Cuticular protein 65Av (Cpr65Av), Drosophila melanogaster [Q8I0P8]

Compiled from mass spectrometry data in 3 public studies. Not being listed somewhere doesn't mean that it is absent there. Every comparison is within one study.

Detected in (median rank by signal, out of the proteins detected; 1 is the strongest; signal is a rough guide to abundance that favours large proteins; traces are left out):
- prepupa — no. 1700 of 6900 (1 study)
- larva — no. 2100 of 5100 (2 studies, 870 to 3300)
- head — no. 3200 of 5300 (1 study)